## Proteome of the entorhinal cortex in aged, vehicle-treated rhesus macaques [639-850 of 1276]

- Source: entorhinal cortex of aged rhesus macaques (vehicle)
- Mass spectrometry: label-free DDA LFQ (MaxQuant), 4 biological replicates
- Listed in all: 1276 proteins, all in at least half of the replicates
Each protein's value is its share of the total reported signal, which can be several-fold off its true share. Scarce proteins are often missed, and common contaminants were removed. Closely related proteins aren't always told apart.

- Microtubule-associated protein (MAP4); 180 ppm
- Intercellular adhesion molecule 5 (ICAM5); 180 ppm
- Tubulin-specific chaperone A (TBCA); 180 ppm
- Phospholipid-transporting ATPase (ATP8A1); 180 ppm
- Enolase-phosphatase E1 (ENOPH1); 180 ppm
- ARPC1A; 180 ppm
- Poly(rC) binding protein 2 (PCBP2); 180 ppm
- Heterogeneous nuclear ribonucleoproteins C1/C2 isoform a (HNRNPC); 180 ppm
- Succinate dehydrogenase [ubiquinone] iron-sulfur subunit, mitochondrial (SDHB); 180 ppm
- X-ray repair cross-complementing protein 6 (XRCC6); 180 ppm
- Proteasome subunit beta (PSMB1); 180 ppm
- Neural cell adhesion molecule L1 (L1CAM); 180 ppm
- Ras-related protein Rab-6B (RAB6A); 180 ppm
- Ornithine aminotransferase (OAT); 180 ppm
- EEF1D; 180 ppm
- Actin related protein 1B (ACTR1B); 180 ppm
- Glutamate decarboxylase 2 (GAD2); 180 ppm
- KIAA0513 (KIAA0513); 170 ppm
- Heteroous nuclear ribonucleoprotein L (HNRNPL); 170 ppm
- Nipsnap homolog 2 (NIPSNAP2); 170 ppm
- G protein subunit beta 2 (GNB2); 170 ppm
- Dual specificity mitogen-activated protein kinase kinase 4 (MAP2K4); 170 ppm
- Asparagine--tRNA ligase, cytoplasmic (NARS1); 170 ppm
- Inorganic pyrophosphatase (PPA1); 170 ppm
- Glycerol-3-phosphate dehydrogenase [NAD(+)] (GPD1L); 170 ppm
- Secretory carrier-associated membrane protein (SCAMP3); 170 ppm
- Proteasome subunit alpha type (PSMA7); 170 ppm
- Mitochondrial dicarboxylate carrier (SLC25A10); 170 ppm
- Heterogeneous nuclear ribonucleoprotein A3 (HNRNPA3); 170 ppm
- Coactosin-like protein (COTL1); 170 ppm
- Protein phosphatase methylesterase 1 (PPME1); 170 ppm
- Leucine-rich PPR motif-containing protein, mitochondrial (LRPPRC); 170 ppm
- Nck-associated protein 1 (NCKAP1); 170 ppm
- Serine/threonine-protein phosphatase (PPP5C); 170 ppm
- Caytaxin (ATCAY); 170 ppm
- NADH dehydrogenase [ubiquinone] iron-sulfur protein 7, mitochondrial (NDUFS7); 170 ppm
- Myosin-9 (MYH9); 170 ppm
- Serine/threonine-protein phosphatase (PPP3CB); 170 ppm
- PALM2 and AKAP2 fusion (PALM2AKAP2); 170 ppm
- Abl interactor 1 (ABI1); 170 ppm
- Caldesmon 1 (CALD1); 170 ppm
- Acyl-CoA binding domain containing 7 (ACBD7); 170 ppm
- Basigin (BSG); 160 ppm
- Pyridoxine-5'-phosphate oxidase (PNPO); 160 ppm
- Omega-amidase NIT2 (NIT2); 160 ppm
- Glutathione S-transferase kappa 1 (GSTK1); 160 ppm
- HDGF like 3 (HDGFL3); 160 ppm
- NADH-cytochrome b5 reductase (CYB5R3); 160 ppm
- Serine/threonine-protein phosphatase (PPP1CB); 160 ppm
- Serine/threonine-protein kinase DCLK1 (DCLK1); 160 ppm
- Importin subunit beta-1 (KPNB1); 160 ppm
- SH3 domain containing GRB2 like 3, endophilin A3 (SH3GL3); 160 ppm
- Dynamin-like GTPase OPA1, mitochondrial (OPA1); 160 ppm
- Ribonuclease inhibitor (LOC720791); 160 ppm
- Prolyl endopeptidase (PREP); 160 ppm
- 4-trimethylaminobutyraldehyde dehydrogenase (ALDH9A1); 160 ppm
- Phosphatidylinositol-4-phosphate 5-kinase type 1 gamma (PIP5K1C); 160 ppm
- Amine oxidase (MAOA); 160 ppm
- Contactin associated protein 1 (CNTNAP1); 160 ppm
- Far upstream element-binding protein 2 (KHSRP); 160 ppm
- Very long-chain specific acyl-CoA dehydrogenase, mitochondrial (ACADVL); 160 ppm
- enoyl-CoA hydratase (HADHA); 160 ppm
- Activated RNA polymerase II transcriptional coactivator p15 (SUB1); 160 ppm
- Fumarylacetoacetate hydrolase domain containing 2A (FAHD2A); 160 ppm
- Peptidyl-prolyl cis-trans isomerase (PPIB); 160 ppm
- Tumor protein p63 regulated 1 like (TPRG1L); 160 ppm
- Drebrin-like protein (DBNL); 160 ppm
- Reticulon (RTN3); 160 ppm
- Regulator of G protein signaling 7 (RGS7); 160 ppm
- Charged multivesicular body protein 4B (CHMP4B); 160 ppm
- Acylglycerol kinase, mitochondrial (AGK); 160 ppm
- NEDD8-conjugating enzyme UBC12 (UBE2M); 160 ppm
- Moesin (MSN); 160 ppm
- Catenin beta-1 (CTNNB1); 160 ppm
- small monomeric GTPase (RAB5B); 150 ppm
- thioredoxin-disulfide reductase (NADPH) (TXNRD2); 150 ppm
- Protein disulfide-isomerase A6 (PDIA6); 150 ppm
- SRA stem-loop-interacting RNA-binding protein, mitochondrial (SLIRP); 150 ppm
- Carnitine O-acetyltransferase (CRAT); 150 ppm
- UV excision repair protein RAD23 (RAD23B); 150 ppm
- Endoplasmic reticulum resident protein 29 (ERP29); 150 ppm
- 6-phosphogluconate dehydrogenase, decarboxylating (PGD); 150 ppm
- T-complex protein 1 subunit eta (CCT7); 150 ppm
- Vacuolar protein sorting-associated protein 29 (VPS29); 150 ppm
- Prefoldin subunit 2 (PFDN2); 150 ppm
- AHNAK nucleoprotein (AHNAK); 150 ppm
- S-adenosylmethionine synthase (MAT2A); 150 ppm
- Phenylalanine--tRNA ligase alpha subunit (FARSA); 150 ppm
- Catenin alpha-2 (CTNNA2); 150 ppm
- Dynein light chain roadblock (DYNLRB1); 150 ppm
- Protein-arginine deiminase (PADI2); 150 ppm
- Lon protease homolog, mitochondrial (LONP1); 150 ppm
- Cyclin-dependent kinase 5 (CDK5); 150 ppm
- ADP-ribosylation factor-like protein 3 (ARL3); 150 ppm
- Cofilin-2 (CFL2); 150 ppm
- NSFL1 cofactor p47 (NSFL1C); 150 ppm
- Glycogen synthase kinase-3 beta (GSK3B); 150 ppm
- NADH dehydrogenase [ubiquinone] 1 beta subcomplex subunit 3 (NDUFB3); 150 ppm
- 26S proteasome non-ATPase regulatory subunit 11 (PSMD11); 150 ppm
- Abl interactor 2 (ABI2); 150 ppm
- Synapsin III (SYN3); 150 ppm
- Peroxiredoxin-like 2A (PRXL2A); 150 ppm
- Nucleosome assembly protein 1 like 4 (NAP1L4); 150 ppm
- Glutathione peroxidase (GPX4); 150 ppm
- Dihydrolipoamide acetyltransferase component of pyruvate dehydrogenase complex (PDHX); 140 ppm
- Glucosidase 2 subunit beta (PRKCSH); 140 ppm
- Talin 1 (TLN1); 140 ppm
- Glutathione reductase (GSR); 140 ppm
- NADH dehydrogenase [ubiquinone] iron-sulfur protein 4, mitochondrial (NDUFS4); 140 ppm
- Tropomyosin 1 (TPM1); 140 ppm
- Alpha-aminoadipic semialdehyde dehydrogenase (ALDH7A1); 140 ppm
- Tubulin-folding cofactor B (TBCB); 140 ppm
- Small glutamine-rich tetratricopeptide repeat-containing protein beta (SGTB); 140 ppm
- Glutaredoxin-1 (GLRX); 140 ppm
- Short chain dehydrogenase/reductase family 39U member 1 (SDR39U1); 140 ppm
- calcium/calmodulin-dependent protein kinase (CAMK2D); 140 ppm
- Glutathione peroxidase (GPX1); 140 ppm
- Centrin-2 (CETN2); 140 ppm
- Programmed cell death 6-interacting protein (PDCD6IP); 140 ppm
- catechol O-methyltransferase (COMT); 140 ppm
- Endophilin-A2 (SH3GL1); 140 ppm
- Enoyl-CoA delta isomerase 1, mitochondrial (ECI1); 140 ppm
- Vimentin (VIM); 140 ppm
- Serine-threonine kinase receptor-associated protein (STRAP); 140 ppm
- acylphosphatase (LOC697471); 140 ppm
- Ribose-phosphate pyrophosphokinase 1 (PRPS1); 140 ppm
- Thioredoxin domain-containing protein 17 (TXNDC17); 140 ppm
- Anion exchange protein (SLC4A10); 140 ppm
- Proteasome subunit beta (PSMB6); 140 ppm
- PRA1 family protein (PRAF2); 140 ppm
- Cell adhesion molecule 4 (CADM4); 140 ppm
- Ganglioside induced differentiation associated protein 1 like 1 (GDAP1L1); 140 ppm
- Trifunctional enzyme subunit beta, mitochondrial (HADHB); 140 ppm
- Tubulin polymerization-promoting protein family member 3 (TPPP3); 140 ppm
- N-terminal EF-hand calcium-binding protein 2 (NECAB2); 140 ppm
- Adipocyte plasma membrane-associated protein (APMAP); 140 ppm
- E2 ubiquitin-conjugating enzyme (UBE2L3); 140 ppm
- Calcyclin-binding protein (CACYBP); 140 ppm
- COP9 signalosome complex subunit 1 (GPS1); 140 ppm
- Neurotrimin (NTM); 140 ppm
- Carboxypeptidase E (CPE); 140 ppm
- Sulfurtransferase (MPST); 140 ppm
- Protein TFG isoform 1 (TFG); 140 ppm
- Calpain small subunit 1 (CAPNS1); 140 ppm
- Spliceosome RNA helicase DDX39B (DDX39B); 140 ppm
- Phenylalanine--tRNA ligase beta subunit (FARSB); 140 ppm
- Eukaryotic translation initiation factor 4B (EIF4B); 140 ppm
- Inositol-1-monophosphatase (IMPA1); 140 ppm
- Protein SGT1 homolog (SUGT1); 140 ppm
- Palmitoyl-protein thioesterase ABHD10, mitochondrial (ABHD10); 140 ppm
- Small ribosomal subunit protein eS10 (NUDT3); 140 ppm
- N-myc downstream regulated 1 (NDRG1); 140 ppm
- Glutathione S-transferase omega (GSTO1); 140 ppm
- X-ray repair cross-complementing protein 5 (XRCC5); 140 ppm
- NADH:ubiquinone oxidoreductase subunit C2 (NDUFC2); 140 ppm
- peptidylprolyl isomerase (FKBP4); 140 ppm
- Calpain-1 catalytic subunit (CAPN1); 130 ppm
- 2-oxoglutarate dehydrogenase-like, mitochondrial (OGDHL); 130 ppm
- Glucose 1,6-bisphosphate synthase (PGM2L1); 130 ppm
- Adaptin ear-binding coat-associated protein 1 (NECAP1); 130 ppm
- AP-3 complex subunit mu-2 (AP3M2); 130 ppm
- NADH dehydrogenase [ubiquinone] iron-sulfur protein 8, mitochondrial (NDUFS8); 130 ppm
- Cell cycle control protein (TMEM30A); 130 ppm
- Nuclear migration protein nudC (NUDC); 130 ppm
- Calretinin (CALB2); 130 ppm
- Aldehyde dehydrogenase family 3 member A2 (ALDH3A2); 130 ppm
- Sorting nexin 12 (SNX12); 130 ppm
- Gamma-aminobutyric acid receptor subunit beta-2 (GABRB2); 130 ppm
- Neutral cholesterol ester hydrolase 1 (NCEH1); 130 ppm
- non-specific serine/threonine protein kinase (AAK1); 130 ppm
- AP-3 complex subunit delta (AP3D1); 130 ppm
- Tripeptidyl-peptidase 1 (TPP1); 130 ppm
- Catalase (CAT); 130 ppm
- Kinesin-like protein (KIF5C); 130 ppm
- ADP-ribosylation factor GTPase-activating protein 1 (ARFGAP1); 130 ppm
- Ras-related protein Rab-35 (RAB35); 130 ppm
- NADH dehydrogenase [ubiquinone] iron-sulfur protein 5 (LOC114669847); 130 ppm
- VPS26, retromer complex component B (VPS26B); 130 ppm
- Cytoplasmic dynein 1 intermediate chain 1 (DYNC1I1); 130 ppm
- NADH dehydrogenase [ubiquinone] 1 beta subcomplex subunit 5, mitochondrial (NDUFB5); 130 ppm
- Transcription elongation factor A protein-like 3 (LOC696692); 130 ppm
- Septin 9 (SEPTIN9); 130 ppm
- Adducin 3 (ADD3); 130 ppm
- Serine/threonine-protein kinase PAK 3 (PAK3); 130 ppm
- Transporter (SLC6A17); 130 ppm
- Stress-activated protein kinase JNK (MAPK10); 130 ppm
- Alpha-endosulfine (ENSA); 130 ppm
- protein-ribulosamine 3-kinase (FN3KRP); 130 ppm
- Ubiquitin carboxyl-terminal hydrolase (USP14); 130 ppm
- Phosphatidylinositol transfer protein beta isoform (PITPNB); 130 ppm
- 6-phosphogluconolactonase (PGLS); 130 ppm
- TPD52 like 2 (TPD52L2); 130 ppm
- MAGUK p55 scaffold protein 2 (MPP2); 130 ppm
- Protein phosphatase, Mg2+/Mn2+ dependent 1H (PPM1H); 130 ppm
- Phosphatidylinositol 5-phosphate 4-kinase type-2 alpha (PIP4K2A); 130 ppm
- MICOS complex subunit (APOO); 130 ppm
- F-actin-capping protein subunit alpha (CAPZA1); 130 ppm
- Heterogeneous nuclear ribonucleoprotein M (HNRNPM); 120 ppm
- cAMP-dependent protein kinase catalytic subunit alpha (PRKACA); 120 ppm
- C-1-tetrahydrofolate synthase, cytoplasmic (MTHFD1); 120 ppm
- Protein phosphatase 1 regulatory subunit 1B (PPP1R1B); 120 ppm
- Tyrosine-protein phosphatase non-receptor type (PTPN11); 120 ppm
- AFG3 like matrix AAA peptidase subunit 2 (AFG3L2); 120 ppm
- Kinesin-like protein KIF21A (KIF21A); 120 ppm
- Major prion protein (PRNP); 120 ppm
- Purine nucleoside phosphorylase (PNP); 120 ppm
- Kinesin light chain (KLC1); 120 ppm
- Pyruvate carboxylase (PC); 120 ppm
- Glycine--tRNA ligase (GARS1); 120 ppm
- Dehydrogenase/reductase SDR family member 6 (BDH2); 120 ppm
- Serine/threonine-protein phosphatase 2A 55 kDa regulatory subunit B (PPP2R2A); 120 ppm
- AU RNA binding methylglutaconyl-CoA hydratase (AUH); 120 ppm